Proteome of mouse NIH 3T3 fibroblasts in soft 3D collagen under normoxia (1 to 283 of 4259)

NIH 3T3 mouse fibroblasts were grown embedded in a low-density (soft) collagen type I gel at normal oxygen. The cells were freed from the matrix with collagenase, pelleted, and their proteins were digested and analysed by label-free mass spectrometry.

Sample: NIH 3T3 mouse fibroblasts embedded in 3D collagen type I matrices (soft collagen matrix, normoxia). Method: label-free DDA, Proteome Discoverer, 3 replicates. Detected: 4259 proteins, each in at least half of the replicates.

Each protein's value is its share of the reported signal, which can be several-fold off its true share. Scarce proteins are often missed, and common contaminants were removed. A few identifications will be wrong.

| gene name | name | amount (ppm) |
| --- | --- | --- |
| Actb | Actin, cytoplasmic 1 | 33000 |
| Vim | Vimentin | 26000 |
| H4c1 | Histone H4 | 24000 |
| H2bc7 | Histone H2B type 1-F/J/L | 17000 |
| Plec | Plectin | 12000 |
| H3c1 | Histone H3.1 | 12000 |
| Myh9 | Myosin-9 | 12000 |
| H2ac25 | Histone H2A type 3 | 11000 |
| Lmna | Prelamin-A/C | 11000 |
| Eno1 | Alpha-enolase | 9600 |
| Hsp90ab1 | Heat shock protein HSP 90-beta | 9200 |
| Eef1a1 | Elongation factor 1-alpha 1 | 8600 |
| Flna | Filamin-A | 6800 |
| Pkm | Pyruvate kinase PKM | 6700 |
| Hspa8 | Heat shock cognate 71 kDa protein | 6600 |
| Gapdh | Glyceraldehyde-3-phosphate dehydrogenase | 6300 |
| Hsp90b1 | Endoplasmin | 6100 |
| Tuba1a | Tubulin alpha-1A chain | 6100 |
| Prdx1 | Peroxiredoxin-1 | 6000 |
| Anxa2 | Annexin A2 | 5200 |
| Eef2 | Elongation factor 2 | 5200 |
| Ppia | Peptidyl-prolyl cis-trans isomerase A | 4900 |
| Tubb4b | Tubulin beta-4B chain | 4800 |
| Slc25a5 | ADP/ATP translocase 2 | 4800 |
| Cse1l | Exportin-2 | 4700 |
| H1-3 | Histone H1.3 | 4700 |
| Pdia3 | Protein disulfide-isomerase A3 | 4500 |
| Anxa1 | Annexin A1 | 4500 |
| Anxa5 | Annexin A5 | 4300 |
| Hspd1 | 60 kDa heat shock protein, mitochondrial | 4200 |
| Lgals1 | Galectin-1 | 4100 |
| Hspa5 | Endoplasmic reticulum chaperone BiP | 4000 |
| Atp5f1a | ATP synthase F(1) complex subunit alpha, mitochondrial | 4000 |
| Atp5f1b | ATP synthase F(1) complex catalytic subunit beta, mitochondrial | 4000 |
| P4hb | Protein disulfide-isomerase | 3900 |
| Ywhae | 14-3-3 protein epsilon | 3700 |
| S100a4 | Protein S100-A4 | 3700 |
| Pgk1 | Phosphoglycerate kinase 1 | 3600 |
| Actn4 | Alpha-actinin-4 | 3500 |
| Rps27a | Ubiquitin-ribosomal protein eS31 fusion protein | 3400 |
| Hnrnpa2b1 | Heterogeneous nuclear ribonucleoproteins A2/B1 | 3400 |
| Hspa9 | Stress-70 protein, mitochondrial | 3200 |
| Cyc1 | Cytochrome c1, heme protein, mitochondrial | 3100 |
| Aldoa | Fructose-bisphosphate aldolase A | 3100 |
| Calr | Calreticulin | 2900 |
| Dync1h1 | Cytoplasmic dynein 1 heavy chain 1 | 2900 |
| Npm1 | Nucleophosmin | 2800 |
| Ldha | L-lactate dehydrogenase A chain | 2800 |
| Vcp | Transitional endoplasmic reticulum ATPase | 2800 |
| Ncl | Nucleolin | 2800 |
| Mdh2 | Malate dehydrogenase, mitochondrial | 2800 |
| Msn | Moesin | 2700 |
| Serpinh1 | Serpin H1 | 2700 |
| Hmgb1 | High mobility group protein B1 | 2600 |
| Ywhaz | 14-3-3 protein zeta/delta | 2600 |
| Myh10 | Myosin-10 | 2500 |
| Cfl1 | Cofilin-1 | 2500 |
| Npc2 | NPC intracellular cholesterol transporter 2 | 2500 |
| Gsn | Gelsolin | 2500 |
| Flnc | Filamin-C | 2400 |
| Nme1 | Nucleoside diphosphate kinase A | 2400 |
| Ckap4 | Cytoskeleton-associated protein 4 | 2300 |
| Cltc | Clathrin heavy chain 1 | 2300 |
| Hnrnpu | Heterogeneous nuclear ribonucleoprotein U | 2300 |
| Pgam1 | Phosphoglycerate mutase 1 | 2300 |
| Rps4x | Small ribosomal subunit protein eS4 | 2300 |
| Idh2 | Isocitrate dehydrogenase [NADP], mitochondrial | 2200 |
| H1-5 | Histone H1.5 | 2200 |
| Tpi1 | Triosephosphate isomerase | 2200 |
| Acta2 | Actin, aortic smooth muscle | 2200 |
| Hnrnpm | Heterogeneous nuclear ribonucleoprotein M | 2100 |
| Tagln2 | Transgelin-2 | 2100 |
| Flnb | Filamin-B | 2100 |
| Eef1g | Elongation factor 1-gamma | 2100 |
| S100a6 | Protein S100-A6 | 2100 |
| Hsp90aa1 | Heat shock protein HSP 90-alpha | 2000 |
| Rps9 | Small ribosomal subunit protein uS4 | 2000 |
| Eif4a1 | Eukaryotic initiation factor 4A-I | 2000 |
| Slc25a3 | Solute carrier family 25 member 3 | 1900 |
| Tpm1 | Tropomyosin alpha-1 chain | 1900 |
| Hnrnpa1 | Heterogeneous nuclear ribonucleoprotein A1 | 1900 |
| Tpm4 | Tropomyosin alpha-4 chain | 1900 |
| Rpl7 | Large ribosomal subunit protein uL30 | 1900 |
| Rps3a | Small ribosomal subunit protein eS1 | 1800 |
| Acly | ATP-citrate synthase | 1800 |
| Sfpq | Splicing factor, proline- and glutamine-rich | 1800 |
| Cyb5r3 | NADH-cytochrome b5 reductase 3 | 1800 |
| Rpl4 | Large ribosomal subunit protein uL4 | 1800 |
| Stip1 | Stress-induced-phosphoprotein 1 | 1700 |
| Ran | GTP-binding nuclear protein Ran | 1700 |
| Hnrnpk | Heterogeneous nuclear ribonucleoprotein K | 1700 |
| Rps3 | Small ribosomal subunit protein uS3 | 1700 |
| Fasn | Fatty acid synthase | 1700 |
| Tkt | Transketolase | 1700 |
| Tln1 | Talin-1 | 1700 |
| Cct8 | T-complex protein 1 subunit theta | 1600 |
| Rps18 | Small ribosomal subunit protein uS13 | 1600 |
| Rpl3 | Large ribosomal subunit protein uL3 | 1600 |
| Myof | Myoferlin | 1600 |
| Iqgap1 | Ras GTPase-activating-like protein IQGAP1 | 1600 |
| Canx | Calnexin | 1600 |
| Lgals3 | Galectin-3 | 1600 |
| Actn1 | Alpha-actinin-1 | 1500 |
| Txn | Thioredoxin | 1500 |
| Uba1 | Ubiquitin-like modifier-activating enzyme 1 | 1500 |
| Vcl | Vinculin | 1500 |
| Nqo1 | NAD(P)H dehydrogenase [quinone] 1 | 1500 |
| Rpl7a | Large ribosomal subunit protein eL8 | 1500 |
| Cct2 | T-complex protein 1 subunit beta | 1500 |
| Rpl13 | Large ribosomal subunit protein eL13 | 1500 |
| Cct3 | T-complex protein 1 subunit gamma | 1400 |
| Polr1e | DNA-directed RNA polymerase I subunit RPA49 | 1400 |
| Cct4 | T-complex protein 1 subunit delta | 1400 |
| Sptan1 | Spectrin alpha chain, non-erythrocytic 1 | 1400 |
| Rps5 | Small ribosomal subunit protein uS7 | 1400 |
| Cct6a | T-complex protein 1 subunit zeta | 1400 |
| Tubb5 | Tubulin beta-5 chain | 1400 |
| Hspe1 | 10 kDa heat shock protein, mitochondrial | 1400 |
| Clip2 | CAP-Gly domain-containing linker protein 2 | 1400 |
| Rpl6 | Large ribosomal subunit protein eL6 | 1400 |
| Shmt2 | Serine hydroxymethyltransferase, mitochondrial | 1400 |
| Vat1 | Synaptic vesicle membrane protein VAT-1 homolog | 1400 |
| Pdia4 | Protein disulfide-isomerase A4 | 1400 |
| Cs | Citrate synthase, mitochondrial | 1400 |
| Rps16 | Small ribosomal subunit protein uS9 | 1400 |
| Rps19 | Small ribosomal subunit protein eS19 | 1400 |
| Cand1 | Cullin-associated NEDD8-dissociated protein 1 | 1300 |
| Anxa6 | Annexin A6 | 1300 |
| Gsto1 | Glutathione S-transferase omega-1 | 1300 |
| Phb2 | Prohibitin-2 | 1300 |
| Ddx5 | Probable ATP-dependent RNA helicase DDX5 | 1300 |
| Rpl18 | Large ribosomal subunit protein eL18 | 1300 |
| Hspa4 | Heat shock 70 kDa protein 4 | 1300 |
| Sptbn1 | Spectrin beta chain, non-erythrocytic 1 | 1300 |
| Got2 | Aspartate aminotransferase, mitochondrial | 1300 |
| Cct5 | T-complex protein 1 subunit epsilon | 1300 |
| Hnrnpa3 | Heterogeneous nuclear ribonucleoprotein A3 | 1200 |
| Rps2 | Small ribosomal subunit protein uS5 | 1200 |
| Taldo1 | Transaldolase | 1200 |
| Vwa5a | von Willebrand factor A domain-containing protein 5A | 1200 |
| Nedd4 | E3 ubiquitin-protein ligase NEDD4 | 1200 |
| Ptma | Prothymosin alpha | 1200 |
| Eif5a | Eukaryotic translation initiation factor 5A-1 | 1200 |
| Gpi | Glucose-6-phosphate isomerase | 1200 |
| Aco2 | Aconitate hydratase, mitochondrial | 1200 |
| Mtap | S-methyl-5'-thioadenosine phosphorylase | 1200 |
| Rpl5 | Large ribosomal subunit protein uL18 | 1200 |
| Ptbp1 | Polypyrimidine tract-binding protein 1 | 1200 |
| Rrbp1 | Ribosome-binding protein 1 | 1200 |
| Lmnb1 | Lamin-B1 | 1200 |
| Lrpprc | Leucine-rich PPR motif-containing protein, mitochondrial | 1200 |
| Pfn1 | Profilin-1 | 1100 |
| Rpl8 | Large ribosomal subunit protein uL2 | 1100 |
| Rpl10a | Large ribosomal subunit protein uL1 | 1100 |
| Vars1 | Valine--tRNA ligase | 1100 |
| Sod1 | Superoxide dismutase [Cu-Zn] | 1100 |
| Gstm1 | Glutathione S-transferase Mu 1 | 1100 |
| Rpl15 | Large ribosomal subunit protein eL15 | 1100 |
| Pabpc1 | Polyadenylate-binding protein 1 | 1100 |
| Ywhab | 14-3-3 protein beta/alpha | 1100 |
| Calu | Calumenin | 1100 |
| Cstf3 | Cleavage stimulation factor subunit 3 | 1100 |
| Rpl27 | Large ribosomal subunit protein eL27 | 1100 |
| Eef1d | Elongation factor 1-delta | 1100 |
| Mybbp1a | Myb-binding protein 1A | 1100 |
| Prep | Prolyl endopeptidase | 1100 |
| Ywhag | 14-3-3 protein gamma | 1100 |
| Rplp0 | Large ribosomal subunit protein uL10 | 1100 |
| Rack1 | Small ribosomal subunit protein RACK1 | 1000 |
| Arhgdia | Rho GDP-dissociation inhibitor 1 | 1000 |
| Sf3b1 | Splicing factor 3B subunit 1 | 1000 |
| Lrrc59 | Leucine-rich repeat-containing protein 59 | 1000 |
| Pgd | 6-phosphogluconate dehydrogenase, decarboxylating | 1000 |
| Kpnb1 | Importin subunit beta-1 | 1000 |
| Slc25a4 | ADP/ATP translocase 1 | 1000 |
| Rps13 | Small ribosomal subunit protein uS15 | 1000 |
| Tmtc3 | Protein O-mannosyl-transferase TMTC3 | 1000 |
| Plin3 | Perilipin-3 | 1000 |
| Rplp2 | Large ribosomal subunit protein P2 | 1000 |
| Prdx2 | Peroxiredoxin-2 | 1000 |
| Fkbp15 | FK506-binding protein 15 | 1000 |
| Ddx3x | ATP-dependent RNA helicase DDX3X | 1000 |
| Rpsa | Small ribosomal subunit protein uS2 | 1000 |
| Pcyt1a | Choline-phosphate cytidylyltransferase A | 990 |
| Hnrnpf | Heterogeneous nuclear ribonucleoprotein F | 990 |
| Dhx9 | ATP-dependent RNA helicase A | 990 |
| Nme2 | Nucleoside diphosphate kinase B | 990 |
| Prpf8 | Pre-mRNA-processing-splicing factor 8 | 980 |
| Aldh2 | Aldehyde dehydrogenase, mitochondrial | 970 |
| Cttn | Src substrate cortactin | 970 |
| Gdi2 | Rab GDP dissociation inhibitor beta | 970 |
| Nono | Non-POU domain-containing octamer-binding protein | 960 |
| Dpysl2 | Dihydropyrimidinase-related protein 2 | 960 |
| Rps8 | Small ribosomal subunit protein eS8 | 960 |
| Hnrnpc | Heterogeneous nuclear ribonucleoproteins C1/C2 | 950 |
| Ppib | Peptidyl-prolyl cis-trans isomerase B | 950 |
| Psat1 | Phosphoserine aminotransferase | 950 |
| Tcp1 | T-complex protein 1 subunit alpha | 940 |
| Ganab | Neutral alpha-glucosidase AB | 940 |
| Hadh | Hydroxyacyl-coenzyme A dehydrogenase, mitochondrial | 940 |
| Eif3a | Eukaryotic translation initiation factor 3 subunit A | 940 |
| Cct7 | T-complex protein 1 subunit eta | 930 |
| Cad | Multifunctional protein CAD | 930 |
| Wdr1 | WD repeat-containing protein 1 | 920 |
| Ephx1 | Epoxide hydrolase 1 | 920 |
| Eif3b | Eukaryotic translation initiation factor 3 subunit B | 910 |
| Phgdh | D-3-phosphoglycerate dehydrogenase | 900 |
| Eprs1 | Bifunctional glutamate/proline--tRNA ligase | 890 |
| Atp5mk | ATP synthase F(0) complex subunit k, mitochondrial | 880 |
| Psmd2 | 26S proteasome non-ATPase regulatory subunit 2 | 880 |
| Yars1 | Tyrosine--tRNA ligase, cytoplasmic | 880 |
| Cavin1 | Caveolae-associated protein 1 | 880 |
| Hmgb2 | High mobility group protein B2 | 880 |
| Phb1 | Prohibitin 1 | 880 |
| Rpl23a | Large ribosomal subunit protein uL23 | 880 |
| Rpl13a | Large ribosomal subunit protein uL13 | 870 |
| Rps11 | Small ribosomal subunit protein uS17 | 870 |
| Ugdh | UDP-glucose 6-dehydrogenase | 870 |
| Rpl14 | Large ribosomal subunit protein eL14 | 870 |
| Rtn4 | Reticulon-4 | 870 |
| Psmc1 | 26S proteasome regulatory subunit 4 | 860 |
| Ddx39b | Spliceosome RNA helicase Ddx39b | 860 |
| Sbds | Ribosome maturation protein SBDS | 860 |
| Ddx21 | Nucleolar RNA helicase 2 | 860 |
| Snd1 | Staphylococcal nuclease domain-containing protein 1 | 850 |
| Rps6 | Small ribosomal subunit protein eS6 | 850 |
| Prdx6 | Peroxiredoxin-6 | 850 |
| Xdh | Xanthine dehydrogenase/oxidase | 850 |
| Blvrb | Flavin reductase (NADPH) | 850 |
| Vdac1 | Non-selective voltage-gated ion channel VDAC1 | 850 |
| Rps7 | Small ribosomal subunit protein eS7 | 840 |
| Atp5f1c | ATP synthase F(1) complex subunit gamma, mitochondrial | 840 |
| Aars1 | Alanine--tRNA ligase, cytoplasmic | 830 |
| Cap1 | Adenylyl cyclase-associated protein 1 | 830 |
| Rpl18a | Large ribosomal subunit protein eL20 | 830 |
| Fscn1 | Fascin | 830 |
| Glud1 | Glutamate dehydrogenase 1, mitochondrial | 830 |
| Ahcy | Adenosylhomocysteinase | 820 |
| Pa2g4 | Proliferation-associated protein 2G4 | 820 |
| Rpl26 | Large ribosomal subunit protein uL24 | 810 |
| Immt | MICOS complex subunit Mic60 | 810 |
| Atic | Bifunctional purine biosynthesis protein ATIC | 810 |
| Acat2 | Acetyl-CoA acetyltransferase, cytosolic | 800 |
| Esd | S-formylglutathione hydrolase | 800 |
| Hnrnpl | Heterogeneous nuclear ribonucleoprotein L | 800 |
| Pebp1 | Phosphatidylethanolamine-binding protein 1 | 800 |
| Myl12b | Myosin regulatory light chain 12B | 790 |
| Rbm25 | RNA-binding protein 25 | 790 |
| Mthfd1 | C-1-tetrahydrofolate synthase, cytoplasmic | 790 |
| Pcna | Proliferating cell nuclear antigen | 780 |
| Serbp1 | SERPINE1 mRNA-binding protein 1 | 780 |
| Rps25 | Small ribosomal subunit protein eS25 | 780 |
| H1-4 | Histone H1.4 | 780 |
| Ube2k | Ubiquitin-conjugating enzyme E2 K | 760 |
| P4ha1 | Prolyl 4-hydroxylase subunit alpha-1 | 760 |
| Gpx7 | Glutathione peroxidase 7 | 760 |
| Lrp1 | Prolow-density lipoprotein receptor-related protein 1 | 760 |
| Iars1 | Isoleucine--tRNA ligase, cytoplasmic | 750 |
| H1-0 | Histone H1.0 | 750 |
| Rpl17 | Large ribosomal subunit protein uL22 | 750 |
| Oat | Ornithine aminotransferase, mitochondrial | 750 |
| Dars1 | Aspartate--tRNA ligase, cytoplasmic | 740 |
| Hnrnpd | Heterogeneous nuclear ribonucleoprotein D0 | 740 |
| Atp5po | ATP synthase peripheral stalk subunit OSCP, mitochondrial | 740 |
| Psmd11 | 26S proteasome non-ATPase regulatory subunit 11 | 740 |
| Eif4g1 | Eukaryotic translation initiation factor 4 gamma 1 | 740 |
| St13 | Hsc70-interacting protein | 720 |
| Numa1 | Nuclear mitotic apparatus protein 1 | 720 |
| Pdia6 | Protein disulfide-isomerase A6 | 720 |
| Oxct1 | Succinyl-CoA:3-ketoacid coenzyme A transferase 1, mitochondrial | 720 |
| Fbl | rRNA 2'-O-methyltransferase fibrillarin | 710 |
| Arf1 | ADP-ribosylation factor 1 | 710 |
| Gars1 | Glycine--tRNA ligase | 710 |
| Septin11 | Septin-11 | 700 |
| Syncrip | Heterogeneous nuclear ribonucleoprotein Q | 700 |
| Gsta4 | Glutathione S-transferase A4 | 700 |
| Rpl10 | Large ribosomal subunit protein uL16 | 700 |
| Crabp1 | Cellular retinoic acid-binding protein 1 | 690 |
| Npepps | Puromycin-sensitive aminopeptidase | 690 |
| Rpn1 | Dolichyl-diphosphooligosaccharide--protein glycosyltransferase subunit 1 | 690 |
| Psmd3 | 26S proteasome non-ATPase regulatory subunit 3 | 690 |
| Mki67 | Proliferation marker protein Ki-67 | 680 |
| Sdha | Succinate dehydrogenase [ubiquinone] flavoprotein subunit, mitochondrial | 680 |

The top of the list is dominated by the cytoskeleton (actin, vimentin, plectin, non-muscle myosin IIA, filamin A), histones and glycolytic enzymes, which fits a proliferating mesenchymal cell. Vimentin and S100A4, both typical fibroblast markers, rank among the most abundant proteins.